Proteins in the cytoplasmic fraction of Sindbis virus-infected cultured human cells [1-266 of 3465]

Cultured human cells were infected with Sindbis virus, a mosquito-borne alphavirus whose positive-strand RNA genome is replicated in the cytoplasm on membrane-bound replication organelles. The cells were then fractionated into cytoplasmic and nuclear fractions. This page covers host proteins in the cytoplasmic fraction of infected cells. The study asked whether nuclear RNA-binding proteins move to the cytoplasm during infection.

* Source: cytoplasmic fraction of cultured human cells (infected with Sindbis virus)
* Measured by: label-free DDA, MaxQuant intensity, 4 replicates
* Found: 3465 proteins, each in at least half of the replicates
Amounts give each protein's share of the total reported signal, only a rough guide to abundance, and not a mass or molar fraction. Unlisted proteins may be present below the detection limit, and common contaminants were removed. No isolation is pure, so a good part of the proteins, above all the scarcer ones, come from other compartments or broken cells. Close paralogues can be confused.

rank	gene_name	accession	abundance (ppm)	usual_location
1	ACTB	P60709	27000	cytoplasm and cytoskeleton
2	HSP90AA1	P07900	25000	nucleus and cytoplasm
3	GAPDH	P04406	22000	cytoplasm and cytosol
4	EEF1A1/EEF1A1P5	P68104	21000	cytoplasm and nucleus
5	TUBA1B/TUBA4A	P68363	20000	cytoplasm and cytoskeleton
6	ENO1	P06733	19000	cytoplasm and cell membrane
7	HSPA1B/HSPA1A	P0DMV9	18000	cytoplasm and cytoskeleton
8	PKM	P14618	16000	cytoplasm and nucleus
9	TUBB4B	P68371	15000	cytoplasm and cytoskeleton
10	CKB	P12277	12000	cytoplasm and cytosol
11	HSPA8	P11142	12000	cytoplasm and melanosome
12	HSP90AB1	P08238	11000	cytoplasm and melanosome
13	FASN	P49327	11000	cytoplasm and melanosome
14	LDHB	P07195	9900	cytoplasm and mitochondrion
15	HSPD1	P10809	8900	mitochondrion
16	ALDOA	P04075	8100	cytoplasm and myofibril
17	TUBB	P07437	7300	cytoplasm and cytoskeleton
18	PPIA	P62937	6700	cytoplasm and secreted
19	EEF2	P13639	6500	cytoplasm and nucleus
20	EIF4A1	P60842	6400	cytoplasm and perinuclear region
21	PRDX1	Q06830	6000	cytoplasm and melanosome
22	LDHA	P00338	5800	cytoplasm
23	NME2	P22392	5800	cytoplasm and cell projection
24	CCT3	P49368	5000	cytoplasm
25	GPI	P06744	5000	cytoplasm and secreted
26	YWHAE	P62258	4900	nucleus and cytoplasm
27	PGK1	P00558	4800	cytoplasm and cytosol
28	TPI1	P60174	4600	cytoplasm
29	HSP90B1	P14625	4400	endoplasmic reticulum and sarcoplasmic reticulum lumen
30	MYH9	P35579	4300	cytoplasm and cytoskeleton
31	NCL	P19338	4300	nucleus and nucleolus
32	NPM1	P06748	4200	nucleus and nucleolus
33	ATP5F1B	P06576	4100	mitochondrion
34	CCT8	P50990	4000	cytoplasm and cytoskeleton
35	HSPA9	P38646	3800	mitochondrion and nucleus
36	CCT2	P78371	3700	cytoplasm
37	CLTC	Q00610	3700	cytoplasmic vesicle membrane and membrane
38	FKBP4	Q02790	3600	cytoplasm and cytosol
39	HSPA5	P11021	3600	endoplasmic reticulum and melanosome
40	ACTN4	O43707	3600	nucleus and cytoplasm
41	UBA1	P22314	3500	cytoplasm and mitochondrion
42	HNRNPK	P61978	3400	cytoplasm and nucleus
43	RPSA	P08865	3300	cell membrane and cytoplasm
44	RAN	P62826	3300	nucleus and cytoplasm
45	PRKDC	P78527	3300	nucleus and nucleolus
46	EEF1G	P26641	3200	
47	CALR	P27797	3100	endoplasmic reticulum and cytoplasm
48	HNRNPA1/HNRNPA1L2	P09651	3100	nucleus and cytoplasm
49	ACLY	P53396	3100	cytoplasm and cytosol
50	DYNC1H1	Q14204	3000	cytoplasm and cytoskeleton
51	P4HB	P07237	3000	endoplasmic reticulum and melanosome
52	PDIA3	P30101	2900	endoplasmic reticulum and melanosome
53	RPL4	P36578	2900	cytoplasm
54	HNRNPU	Q00839	2900	nucleus and chromosome
55	ATP5F1A	P25705	2800	mitochondrion and cell membrane
56	CCT5	P48643	2800	cytoplasm and cytoskeleton
57	FLNA	P21333	2700	cytoplasm and cell cortex
58	PARP1	P09874	2700	chromosome and nucleus
59	PGAM1	P18669	2700	
60	TCP1	P17987	2700	cytoplasm and cytosol
61	CCT4	P50991	2700	cytoplasm and melanosome
62	SET	Q01105	2700	cytoplasm and cytosol
63	RPS3	P23396	2700	cytoplasm and nucleus
64	TKT	P29401	2600	
65	HMGB1	P09429	2500	nucleus and chromosome
66	VCP	P55072	2500	cytoplasm and cytosol
67	PA2G4	Q9UQ80	2500	cytoplasm and nucleus
68	HNRNPM	P52272	2400	nucleus and nucleolus
69	RPL7	P18124	2400	cytoplasm
70	HSPA4	P34932	2400	cytoplasm
71	XRCC6	P12956	2300	nucleus and chromosome
72	PEBP1	P30086	2200	cytoplasm
73	SLC25A5	P05141	2200	mitochondrion and membrane
74	YWHAZ	P63104	2200	cytoplasm and melanosome
75	GANAB	Q14697	2200	endoplasmic reticulum and Golgi
76	AHCY	P23526	2200	cytoplasm and melanosome
77	YBX1	P67809	2200	cytoplasm and nucleus
78	PFN1	P07737	2200	cytoplasm and cytoskeleton
79	RPL15	P61313	2200	cytoplasm
80	MYH10	P35580	2100	cell projection and lamellipodium
81	RPLP0/RPLP0P6	P05388	2100	nucleus and cytoplasm
82	KPNB1	Q14974	2100	cytoplasm and nucleus
83	UCHL1	P09936	2100	cytoplasm and endoplasmic reticulum
84	CCT6A	P40227	2100	cytoplasm
85	RANBP1	P43487	2000	
86	RPLP2	P05387	2000	
87	XRCC5	P13010	2000	nucleus and nucleolus
88	MTHFD1	P11586	2000	cytoplasm
89	RPL3	P39023	2000	nucleus and nucleolus
90	STIP1	P31948	1900	cytoplasm and nucleus
91	PRDX6	P30041	1900	cytoplasm and lysosome
92	CCT7	Q99832	1900	cytoplasm
93	TRIM28	Q13263	1900	nucleus
94	EPRS1	P07814	1800	cytoplasm and cytosol
95	HNRNPA2B1	P22626	1800	nucleus and nucleoplasm
96	RPL6	Q02878	1800	cytoplasm and cytosol
97	PPA1	Q15181	1800	cytoplasm
98	CANX	P27824	1800	endoplasmic reticulum and mitochondrion
99	HSP90AB2P	Q58FF8	1800	cytoplasm
100	NAP1L1	P55209	1800	nucleus and melanosome
101	VDAC1	P21796	1800	mitochondrion and cell membrane
102	CSE1L	P55060	1800	cytoplasm and nucleus
103	NASP	P49321	1800	cytoplasm and nucleus
104	RPL7A	P62424	1700	cytoplasm
105	CFL1	P23528	1700	nucleus and cytoplasm
106	SERBP1	Q8NC51	1700	cytoplasm and nucleus
107	MDH2	P40926	1700	mitochondrion
108	HSPE1	P61604	1700	mitochondrion
109	HSPA6/HSPA7	P17066	1700	
110	PHB2	Q99623	1700	mitochondrion and cytoplasm
111	TAGLN2	P37802	1700	
112	RPL5	P46777	1700	cytoplasm and nucleus
113	ARHGDIA	P52565	1600	cytoplasm
114	TPM3	P06753	1600	cytoplasm and cytoskeleton
115	PDIA4	P13667	1600	endoplasmic reticulum and melanosome
116	PABPC1	P11940	1500	cytoplasm and stress granule
117	EIF3A	Q14152	1500	cytoplasm
118	RPS9	P46781	1500	cytoplasm and nucleus
119	PGD	P52209	1500	cytoplasm
120	KHSRP	Q92945	1500	nucleus and cytoplasm
121	ACAD9	Q9H845	1500	mitochondrion
122	RPS8	P62241	1500	cytoplasm and membrane
123	RACK1	P63244	1500	cell membrane and cytoplasm
124	SHMT2	P34897	1500	mitochondrion and cytoplasm
125	YWHAB	P31946	1500	cytoplasm and melanosome
126	GDI2	P50395	1500	cytoplasm and membrane
127	PCBP2	Q15366	1500	nucleus and cytoplasm
128	TUFM	P49411	1500	mitochondrion
129	CACYBP	Q9HB71	1400	nucleus and cytoplasm
130	PRMT5	O14744	1400	cytoplasm and nucleus
131	YBX3	P16989	1400	cytoplasm and nucleus
132	EIF4G1	Q04637	1400	cytoplasm and nucleus
133	RPS4X	P62701	1400	cytoplasm and nucleus
134	ATP1A1	P05023	1400	cell membrane and basolateral cell membrane
135	RPL18	Q07020	1300	cytoplasm and cytosol
136	GART	P22102	1300	
137	CAND1	Q86VP6	1300	cytoplasm and nucleus
138	NUDC	Q9Y266	1300	cytoplasm and cytoskeleton
139	RPL13	P26373	1300	cytoplasm
140	EEF1B2	P24534	1300	
141	PLS3	P13797	1300	cytoplasm
142	EIF5A/EIF5AL1	P63241	1300	cytoplasm and nucleus
143	MIF	P14174	1300	secreted and cytoplasm
144	RPL27	P61353	1300	cytoplasm and cytosol
145	RPS3A	P61247	1300	cytoplasm and nucleus
146	RPS2	P15880	1300	cytoplasm and nucleus
147	TARS1	P26639	1300	cytoplasm
148	EIF3B	P55884	1200	cytoplasm and stress granule
149	PFKP	Q01813	1200	cytoplasm
150	SUB1	P53999	1200	nucleus
151	RPL17	P18621	1200	cytoplasm
152	PAICS	P22234	1200	
153	LTA4H	P09960	1200	cytoplasm
154	PSMA7	O14818	1200	cytoplasm and nucleus
155	C1QBP	Q07021	1200	mitochondrion and nucleus
156	RPS16	P62249	1200	cytoplasm and nucleus
157	PTMA	P06454	1200	nucleus
158	RPS18	P62269	1200	cytoplasm
159	IPO5	O00410	1200	cytoplasm and nucleus
160	SYNCRIP	O60506	1200	cytoplasm and microsome
161	LRPPRC	P42704	1200	mitochondrion and nucleus
162	RPL31	P62899	1200	cytoplasm
163	GOT2	P00505	1100	mitochondrion and cell membrane
164	PHB1	P35232	1100	mitochondrion and nucleus
165	RPL23A	P62750	1100	cytoplasm and nucleus
166	TBCA	O75347	1100	cytoplasm and cytoskeleton
167	PARK7	Q99497	1100	cell membrane and cytoplasm
168	RPS13	P62277	1100	cytoplasm and nucleus
169	CS	O75390	1100	mitochondrion
170	TXN	P10599	1100	nucleus and cytoplasm
171	HNRNPH1	P31943	1100	nucleus and nucleoplasm
172	VDAC2	P45880	1100	mitochondrion and membrane
173	TRAP1	Q12931	1100	mitochondrion
174	PPP2R1A	P30153	1100	cytoplasm and nucleus
175	HMGB2	P26583	1000	nucleus and chromosome
176	PDIA6	Q15084	1000	endoplasmic reticulum and cell membrane
177	MSN	P26038	1000	cell membrane and cytoplasm
178	RPS6	P62753	1000	cytoplasm and nucleus
179	DDX3X/DDX3Y	O00571	1000	cell membrane and nucleus
180	RPN1	P04843	1000	endoplasmic reticulum and melanosome
181	CBR1	P16152	1000	cytoplasm
182	ATIC	P31939	1000	cytoplasm and cytosol
183	RPL10A	P62906	1000	cytoplasm
184	SSB	P05455	1000	nucleus
185	RUVBL2	Q9Y230	990	nucleus and nucleoplasm
186	SND1	Q7KZF4	990	cytoplasm and nucleus
187	IARS1	P41252	990	cytoplasm and cytosol
188	DARS1	P14868	990	cytoplasm and cytosol
189	STRAP	Q9Y3F4	980	cytoplasm and nucleus
190	ILF3	Q12906	970	nucleus and nucleolus
191	HNRNPD	Q14103	970	nucleus and cytoplasm
192	TMPO	P42166	960	nucleus and chromosome
193	RPS19	P39019	960	cytoplasm and nucleus
194	RPS14	P62263	960	cytoplasm and nucleus
195	PPIB	P23284	960	virion and endoplasmic reticulum
196	TLN1	Q9Y490	960	cell projection and ruffle membrane
197	LARS1	Q9P2J5	960	cytoplasm
198	HDGF	P51858	950	nucleus and cytoplasm
199	CTPS1	P17812	950	cytoplasm and cytosol
200	NSUN2	Q08J23	930	nucleus and nucleolus
201	GCN1	Q92616	920	cytoplasm
202	PHGDH	O43175	920	
203	RPS27A/UBA52/UBB/…	P62979	920	cytoplasm and nucleus
204	IMPDH2	P12268	920	cytoplasm and nucleus
205	VARS1	P26640	910	
206	IQGAP1	P46940	910	cell membrane and nucleus
207	UBA2	Q9UBT2	910	cytoplasm and nucleus
208	MARS1	P56192	900	cytoplasm and cytosol
209	ST13/ST13P5/ST13P4	P50502	900	cytoplasm
210	SUPT16H	Q9Y5B9	900	nucleus and chromosome
211	CAD	P27708	900	cytoplasm and nucleus
212	DDX39A	O00148	900	nucleus and cytoplasm
213	RPL21	P46778	890	cytoplasm and cytosol
214	PRMT1	Q99873	880	nucleus and nucleoplasm
215	ATP2A2	P16615	880	endoplasmic reticulum and sarcoplasmic reticulum membrane
216	PCNA	P12004	870	nucleus
217	NPEPPS	P55786	870	cytoplasm and cytosol
218	RPS15A	P62244	870	cytoplasm and nucleus
219	KIF5B	P33176	860	cytoplasm and cytoskeleton
220	RPL10	P27635	860	cytoplasm
221	NONO	Q15233	860	nucleus and nucleolus
222	RPL23	P62829	860	cytoplasm
223	PRDX3	P30048	860	mitochondrion and cytoplasm
224	RPS10/RPS10P5	P46783	860	cytoplasm and nucleus
225	MDH1	P40925	850	cytoplasm and cytosol
226	MAPRE1	Q15691	850	cytoplasm and cytoskeleton
227	OAT	P04181	840	mitochondrion
228	HINT1	P49773	840	cytoplasm and nucleus
229	DDX17	Q92841	840	nucleus and nucleolus
230	RARS1	P54136	840	cytoplasm and cytosol
231	FUBP1	Q96AE4	840	nucleus
232	PDCD5	O14737	830	
233	HSPH1	Q92598	820	cytoplasm
234	PSMA1	P25786	820	cytoplasm and nucleus
235	RPL13A	P40429	810	cytoplasm
236	CALU	O43852	800	endoplasmic reticulum and Golgi
237	HSD17B10	Q99714	790	mitochondrion
238	XPO1	O14980	790	cytoplasm and nucleus
239	RPL24	P83731	790	cytoplasm
240	PTBP1	P26599	790	nucleus
241	YARS1	P54577	790	cytoplasm and nucleus
242	RPL12	P30050	790	cytoplasm
243	EIF3C/EIF3CL	Q99613	780	cytoplasm
244	RCC2	Q9P258	780	nucleus and nucleolus
245	RPL22	P35268	780	cytoplasm
246	EIF3I	Q13347	780	cytoplasm
247	RPL11	P62913	780	nucleus and nucleolus
248	HPRT1	P00492	770	cytoplasm
249	RAB7A	P51149	770	cytoplasmic vesicle and phagosome membrane
250	RPL9	P32969	760	cytoplasm
251	RUVBL1	Q9Y265	760	nucleus and nucleoplasm
252	RPL8	P62917	760	cytoplasm
253	ALDOC	P09972	760	
254	SLC25A3	Q00325	760	mitochondrion
255	PSMD2	Q13200	750	
256	RPS11	P62280	750	cytoplasm and nucleus
257	PRDX2	P32119	750	cytoplasm
258	EEF1D	P29692	740	nucleus
259	QARS1	P47897	740	cytoplasm and cytosol
260	PRKCSH	P14314	740	endoplasmic reticulum
261	G3BP1	Q13283	740	cytoplasm and cytosol
262	GLO1	Q04760	730	
263	VCL	P18206	730	cell membrane and cell junction
264	NACA	Q13765	720	cytoplasm and nucleus
265	RPS20	P60866	720	cytoplasm
266	UBAP2L	Q14157	720	nucleus and chromosome

Actin, tubulins, HSP90, glycolytic enzymes and translation elongation factors lead the list, as expected for a cytoplasmic extract. Several nuclear RNA-binding proteins, including nucleophosmin, hnRNP K and hnRNP A1, also rank among the abundant proteins. This may reflect some carryover from the nuclear fraction as well as the relocalization during infection that the study examines.